C4B63_10g439 (Putative heat shock protein 90) in Trypanosoma cruzi

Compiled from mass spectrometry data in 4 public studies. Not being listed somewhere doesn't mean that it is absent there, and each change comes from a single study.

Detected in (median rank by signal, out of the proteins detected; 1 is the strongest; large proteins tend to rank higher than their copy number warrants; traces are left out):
- cultured cells (Trypanosoma cruzi with Rattus norvegicus)  no. 79 of 3100 (1 study)
- trypomastigotes  no. 110 of 2300 (1 study)
- cultured cells  no. 310 of 3200 (1 study)

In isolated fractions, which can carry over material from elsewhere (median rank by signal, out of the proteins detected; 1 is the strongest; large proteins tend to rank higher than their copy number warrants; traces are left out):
- cultured cells, soluble fraction  no. 230 of 2000 (1 study)

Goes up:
- Trypanosoma cruzi Sylvio X10 amastigotes purified from infected H9-C2 cardiomyocyte cultures vs Trypanosoma cruzi Sylvio X10 epimastigotes from axenic culture; amastigotes vs epimastigotes: 2.5x (n=4)
- Trypanosoma cruzi Sylvio X10 cell culture-derived trypomastigotes from infected H9-C2 cardiomyocyte cultures vs Trypanosoma cruzi Sylvio X10 epimastigotes from axenic culture; cell-derived trypomastigotes vs epimastigotes: 3.5x (n=4)

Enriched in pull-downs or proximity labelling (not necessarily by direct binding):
- tag pull-downs from Trypanosoma cruzi Dm28c epimastigotes expressing GFP-tagged proteins; eIF4E3-GFP pull-down vs GFP alone, nutritional stress: quantified only in E3-GFP stress (n=3)